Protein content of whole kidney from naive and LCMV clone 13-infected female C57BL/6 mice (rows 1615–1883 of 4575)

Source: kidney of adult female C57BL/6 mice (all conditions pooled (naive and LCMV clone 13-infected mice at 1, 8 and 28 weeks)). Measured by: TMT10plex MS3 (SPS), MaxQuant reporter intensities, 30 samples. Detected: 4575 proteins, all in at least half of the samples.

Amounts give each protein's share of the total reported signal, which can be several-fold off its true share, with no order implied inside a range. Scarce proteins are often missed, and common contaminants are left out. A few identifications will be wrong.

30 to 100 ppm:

| gene | protein |
| --- | --- |
| Abcb8 | Mitochondrial potassium channel ATP-binding subunit |
| Ablim1 | Actin-binding LIM protein 1 |
| Acaca | Acetyl-CoA carboxylase 1 |
| Acin1 | Apoptotic chromatin condensation inducer in the nucleus |
| Acss3 | Acyl-CoA synthetase short-chain family member 3, mitochondrial |
| Adam10 | Disintegrin and metalloproteinase domain-containing protein 10 |
| Adi1 | Acireductone dioxygenase |
| Adsl | Adenylosuccinate lyase |
| Aga | N(4)-(beta-N-acetylglucosaminyl)-L-asparaginase |
| Ahsa1 | Activator of 90 kDa heat shock protein ATPase homolog 1 |
| Aldh16a1 | Aldehyde dehydrogenase family 16 member A1 |
| Ano6 | Anoctamin-6 |
| Anp32e | Acidic leucine-rich nuclear phosphoprotein 32 family member E |
| Ap2s1 | AP-2 complex subunit sigma |
| Ap3m1 | AP-3 complex subunit mu-1 |
| Apip | Methylthioribulose-1-phosphate dehydratase |
| Aprt | Adenine phosphoribosyltransferase |
| Arg2 | Arginase-2, mitochondrial |
| Arhgap18 | Rho GTPase-activating protein 18 |
| Arhgdib | Rho GDP-dissociation inhibitor 2 |
| Arrb1 | Beta-arrestin-1 |
| Atp1b3 | Sodium/potassium-transporting ATPase subunit beta-3 |
| Atp6v0a1 | V-type proton ATPase 116 kDa subunit a 1 |
| Atp6v1g1 | V-type proton ATPase subunit G 1 |
| Atp6v1g3 | V-type proton ATPase subunit G 3 |
| Baiap2 | BAR/IMD domain-containing adapter protein 2 |
| Bhmt | Betaine--homocysteine S-methyltransferase 1 |
| Btf3 | Transcription factor BTF3 |
| Bub3 | Mitotic checkpoint protein BUB3 |
| Capza1 | F-actin-capping protein subunit alpha-1 |
| Casp6 | Caspase-6 |
| Cbs | Cystathionine beta-synthase |
| Ccar1 | Cell division cycle and apoptosis regulator protein 1 |
| Ccar2 | Cell cycle and apoptosis regulator protein 2 |
| Cd151 | CD151 antigen |
| Cd200 | OX-2 membrane glycoprotein |
| Cd36 | Platelet glycoprotein 4 |
| Cd82 | CD82 antigen |
| Cd9 | CD9 antigen |
| Cdhr2 | Cadherin-related family member 2 |
| Cdk5 | Cyclin-dependent kinase 5 |
| Cenpv | Centromere protein V |
| Chchd4 | Mitochondrial intermembrane space import and assembly protein 40 |
| Chil3 | Chitinase-like protein 3 |
| Chordc1 | Cysteine and histidine-rich domain-containing protein 1 |
| Cisd3 | CDGSH iron-sulfur domain-containing protein 3, mitochondrial |
| Ckap4 | Cytoskeleton-associated protein 4 |
| Clip1 | CAP-Gly domain-containing linker protein 1 |
| Clpb | Mitochondrial disaggregase |
| Cops5 | COP9 signalosome complex subunit 5 |
| Cops6 | COP9 signalosome complex subunit 6 |
| Copz1 | Coatomer subunit zeta-1 |
| Coro7 | Coronin-7 |
| Cox15 | Heme A synthase COX15 |
| Cox7a2 | Cytochrome c oxidase subunit 7A2, mitochondrial |
| Csnk1a1 | Casein kinase I isoform alpha |
| Ctbp1 | C-terminal-binding protein 1 |
| Ctps2 | CTP synthase 2 |
| Cyfip2 | Cytoplasmic FMR1-interacting protein 2 |
| Cyp27a1 | Sterol 26-hydroxylase, mitochondrial |
| Dctn4 | Dynactin subunit 4 |
| Ddx19a | ATP-dependent RNA helicase DDX19A |
| Dhodh | Dihydroorotate dehydrogenase (quinone), mitochondrial |
| Diaph1 | Protein diaphanous homolog 1 |
| Dmxl1 | DmX-like protein 1 |
| Dpyd | Dihydropyrimidine dehydrogenase [NADP(+)] |
| Dpysl3 | Dihydropyrimidinase-related protein 3 |
| Dsp | Desmoplakin |
| Dst | Dystonin |
| Dusp3 | Dual specificity protein phosphatase 3 |
| Dysf | Dysferlin |
| Eif3h | Eukaryotic translation initiation factor 3 subunit H |
| Eif4h | Eukaryotic translation initiation factor 4H |
| Elob | Elongin-B |
| Eloc | Elongin-C |
| Entpd1 | Ectonucleoside triphosphate diphosphohydrolase 1 |
| Eps15 | Epidermal growth factor receptor substrate 15 |
| Eps15l1 | Epidermal growth factor receptor substrate 15-like 1 |
| Exoc2 | Exocyst complex component 2 |
| Exoc7 | Exocyst complex component 7 |
| Fabp1 | Fatty acid-binding protein, liver |
| Fars2 | Phenylalanine--tRNA ligase, mitochondrial |
| Fkbp2 | Peptidyl-prolyl cis-trans isomerase FKBP2 |
| G3bp1 | Ras GTPase-activating protein-binding protein 1 |
| Gak | Cyclin-G-associated kinase |
| Galns | N-acetylgalactosamine-6-sulfatase |
| Gbp2 | Guanylate-binding protein 2 |
| Gcsh | Glycine cleavage system H protein, mitochondrial |
| Gda | Guanine deaminase |
| Gfm2 | Ribosome-releasing factor 2, mitochondrial |
| Gmds | GDP-mannose 4,6 dehydratase |
| Gmfb | Glia maturation factor beta |
| Gmpr | GMP reductase 1 |
| Gnaq | Guanine nucleotide-binding protein G(q) subunit alpha |
| Gnpnat1 | Glucosamine 6-phosphate N-acetyltransferase |
| Grb2 | Growth factor receptor-bound protein 2 |
| Grn | Progranulin |
| Gvin1 | Interferon-induced very large GTPase 1 |
| H2-K1/H2-D1 | H-2 class I histocompatibility antigen, K-B alpha chain |
| Habp2 | Factor VII-activating protease |
| Hgs | Hepatocyte growth factor-regulated tyrosine kinase substrate |
| Hmgb3 | High mobility group protein B3 |
| Hmgcs1 | Hydroxymethylglutaryl-CoA synthase, cytoplasmic |
| Hmox2 | Heme oxygenase 2 |
| Hnrnpll | Heterogeneous nuclear ribonucleoprotein L-like |
| Huwe1 | E3 ubiquitin-protein ligase HUWE1 |
| Ighg1 | Ig gamma-1 chain C region secreted form |
| Iigp1 | Interferon-inducible GTPase 1 |
| Impdh2 | Inosine-5'-monophosphate dehydrogenase 2 |
| Ipo7 | Importin-7 |
| Isyna1 | Inositol-3-phosphate synthase 1 |
| Itga3 | Integrin alpha-3 |
| Itih2 | Inter-alpha-trypsin inhibitor heavy chain H2 |
| Itpa | Inosine triphosphate pyrophosphatase |
| Kgd4 | Alpha-ketoglutarate dehydrogenase component 4 |
| Khdrbs1 | KH domain-containing, RNA-binding, signal transduction-associated protein 1 |
| Ktn1 | Kinectin |
| L3hypdh | Trans-L-3-hydroxyproline dehydratase |
| Lama1 | Laminin subunit alpha-1 |
| Lgals3 | Galectin-3 |
| Lin7c | Protein lin-7 homolog C |
| Llgl2 | LLGL scribble cell polarity complex component 2 |
| Lman1 | Protein ERGIC-53 |
| Lypla2 | Acyl-protein thioesterase 2 |
| Macrod1 | ADP-ribose glycohydrolase MACROD1 |
| Man2a1 | Alpha-mannosidase 2 |
| Manba | Beta-mannosidase |
| Mapk14 | Mitogen-activated protein kinase 14 |
| Mapt | Microtubule-associated protein tau |
| Mcur1 | Mitochondrial calcium uniporter regulator 1 |
| Mpp7 | MAGUK p55 subfamily member 7 |
| Mrpl12 | Large ribosomal subunit protein bL12m |
| Mrpl37 | Large ribosomal subunit protein mL37 |
| Mrps27 | Small ribosomal subunit protein mS27 |
| Mrps30 | Large ribosomal subunit protein mL65 |
| Msi2 | RNA-binding protein Musashi homolog 2 |
| Mtatp8 | ATP synthase F(0) complex subunit 8 |
| Mtco1 | Cytochrome c oxidase subunit 1 |
| Mtdh | Protein LYRIC |
| Mthfs | 5-formyltetrahydrofolate cyclo-ligase |
| Mybbp1a | Myb-binding protein 1A |
| Mydgf | Myeloid-derived growth factor |
| Myo1b | Unconventional myosin-Ib |
| Myo1e | Unconventional myosin-Ie |
| Naa15 | N-alpha-acetyltransferase 15, NatA auxiliary subunit |
| Nap1l4 | Nucleosome assembly protein 1-like 4 |
| Naprt | Nicotinate phosphoribosyltransferase |
| Napsa | Napsin-A |
| Nat8f7 | N-acetyltransferase family 8 member 7 |
| Ndufaf7 | Protein arginine methyltransferase NDUFAF7, mitochondrial |
| Ndufb3 | NADH dehydrogenase [ubiquinone] 1 beta subcomplex subunit 3 |
| Nek7 | Serine/threonine-protein kinase Nek7 |
| Niban2 | Protein Niban 2 |
| Nptn | Neuroplastin |
| Nrdc | Nardilysin |
| Nudt5 | ADP-sugar pyrophosphatase |
| Nup93 | Nuclear pore complex protein Nup93 |
| Ogt | UDP-N-acetylglucosamine--peptide N-acetylglucosaminyltransferase 110 kDa subunit |
| Osbpl8 | Oxysterol-binding protein-related protein 8 |
| Oxsr1 | Serine/threonine-protein kinase OSR1 |
| P06330 | Ig heavy chain V region AC38 205.12 |
| Pakap | PALM2-AKAP2 fusion protein |
| Pals1 | Protein PALS1 |
| Pck2 | Phosphoenolpyruvate carboxykinase [GTP], mitochondrial |
| Pdap1 | 28 kDa heat- and acid-stable phosphoprotein |
| Pdcd10 | Programmed cell death protein 10 |
| Pds5b | Sister chromatid cohesion protein PDS5 homolog B |
| Pgp | Glycerol-3-phosphate phosphatase |
| Phyhd1 | Phytanoyl-CoA dioxygenase domain-containing protein 1 |
| Pi4ka | Phosphatidylinositol 4-kinase alpha |
| Pitpnb | Phosphatidylinositol transfer protein beta isoform |
| Plin3 | Perilipin-3 |
| Poldip2 | Polymerase delta-interacting protein 2 |
| Ppil1 | Peptidyl-prolyl cis-trans isomerase-like 1 |
| Ppp1r7 | Protein phosphatase 1 regulatory subunit 7 |
| Ppp2r5a | Serine/threonine-protein phosphatase 2A 56 kDa regulatory subunit alpha isoform |
| Psat1 | Phosphoserine aminotransferase |
| Psmb6 | Proteasome subunit beta type-6 |
| Psmd4 | 26S proteasome non-ATPase regulatory subunit 4 |
| Psme2 | Proteasome activator complex subunit 2 |
| Ptcd3 | Small ribosomal subunit protein mS39 |
| Ptgfrn | Prostaglandin F2 receptor negative regulator |
| Pts | 6-pyruvoyl tetrahydrobiopterin synthase |
| Pxmp2 | Peroxisomal membrane protein 2 |
| Pycr3 | Pyrroline-5-carboxylate reductase 3 |
| Rab21 | Ras-related protein Rab-21 |
| Rabgap1 | Rab GTPase-activating protein 1 |
| Rad23a | UV excision repair protein RAD23 homolog A |
| Ranbp1 | Ran-specific GTPase-activating protein |
| Rars2 | Probable arginine--tRNA ligase, mitochondrial |
| Rbm14 | RNA-binding protein 14 |
| Rbm25 | RNA-binding protein 25 |
| Rcc1 | Regulator of chromosome condensation |
| Rdh13 | Retinol dehydrogenase 13 |
| Rdh14 | Retinol dehydrogenase 14 |
| Renbp | N-acylglucosamine 2-epimerase |
| Rer1 | Protein RER1 |
| Rfk | Riboflavin kinase |
| Rhog | Rho-related GTP-binding protein RhoG |
| Rhot2 | Mitochondrial Rho GTPase 2 |
| Rigi | Antiviral innate immune response receptor RIG-I |
| Rmdn1 | Regulator of microtubule dynamics protein 1 |
| Rock2 | Rho-associated protein kinase 2 |
| Rpl14 | Large ribosomal subunit protein eL14 |
| Rps26 | Small ribosomal subunit protein eS26 |
| Rps27 | Small ribosomal subunit protein eS27 |
| Rps27l | Small ribosomal subunit protein eS27-like |
| Rragc/Rragd | Ras-related GTP-binding protein C |
| Rras | Ras-related protein R-Ras |
| Rtn4 | Reticulon-4 |
| Rufy3 | Protein RUFY3 |
| Safb | Scaffold attachment factor B1 |
| Sap18 | Histone deacetylase complex subunit SAP18 |
| Scamp1 | Secretory carrier-associated membrane protein 1 |
| Scarb2 | Lysosome membrane protein 2 |
| Scfd1 | Sec1 family domain-containing protein 1 |
| Sec13 | Protein SEC13 homolog |
| Sec22b | Vesicle-trafficking protein SEC22b |
| Sec61a1 | Protein transport protein Sec61 subunit alpha isoform 1 |
| Sec63 | Translocation protein SEC63 homolog |
| Serpina3m | Serine protease inhibitor A3M |
| Sf3a1 | Splicing factor 3A subunit 1 |
| Sfxn5 | Sideroflexin-5 |
| Sgk2 | Serine/threonine-protein kinase Sgk2 |
| Sgpl1 | Sphingosine-1-phosphate lyase 1 |
| Sh3bgrl | Adapter Sh3bgrl |
| Slc12a7 | Solute carrier family 12 member 7 |
| Slc22a5/Slc22a21 | Organic cation/carnitine transporter 2 |
| Slc25a21 | Mitochondrial 2-oxodicarboxylate carrier |
| Slc2a1 | Solute carrier family 2, facilitated glucose transporter member 1 |
| Slc2a2 | Solute carrier family 2, facilitated glucose transporter member 2 |
| Slc5a11 | Sodium/myo-inositol cotransporter 2 |
| Slc5a8 | Sodium-coupled monocarboxylate transporter 1 |
| Slc5a9 | Sodium/glucose cotransporter 4 |
| Slc6a6 | Sodium- and chloride-dependent taurine transporter |
| Smap1 | Stromal membrane-associated protein 1 |
| Smarcc2 | SWI/SNF complex subunit SMARCC2 |
| Snx4 | Sorting nexin-4 |
| Spg7 | Mitochondrial inner membrane m-AAA protease component paraplegin |
| Srp54 | Signal recognition particle subunit SRP54 |
| Srprb | Signal recognition particle receptor subunit beta |
| Ssbp1 | Single-stranded DNA-binding protein, mitochondrial |
| Ssr4 | Translocon-associated protein subunit delta |
| Stat3 | Signal transducer and activator of transcription 3 |
| Stoml2 | Stomatin-like protein 2, mitochondrial |
| Supt5h | Transcription elongation factor SPT5 |
| Surf4 | Surfeit locus protein 4 |
| Tbcb | Tubulin-folding cofactor B |
| Tcof1 | Treacle protein |
| Thop1 | Thimet oligopeptidase |
| Timm23 | Mitochondrial import inner membrane translocase subunit Tim23 |
| Timm50 | Mitochondrial import inner membrane translocase subunit TIM50 |
| Tm9sf2 | Transmembrane 9 superfamily member 2 |
| Tmed9 | Transmembrane emp24 domain-containing protein 9 |
| Tmem205 | Transmembrane protein 205 |
| Tmem30a | Cell cycle control protein 50A |
| Tmem65 | Transmembrane protein 65 |
| Tomm20 | Mitochondrial import receptor subunit TOM20 homolog |
| Tpd52 | Tumor protein D52 |
| Tra2b | Transformer-2 protein homolog beta |
| Trim25 | E3 ubiquitin/ISG15 ligase TRIM25 |
| Tsc2 | Tuberin |
| Ttn | Titin |
| Tubb2b | Tubulin beta-2B chain |
| U2af2 | Splicing factor U2AF 65 kDa subunit |
| Ube2k | Ubiquitin-conjugating enzyme E2 K |
| Usp36 | Ubiquitin carboxyl-terminal hydrolase 36 |
| Usp7 | Ubiquitin carboxyl-terminal hydrolase 7 |
| Vac14 | Protein VAC14 homolog |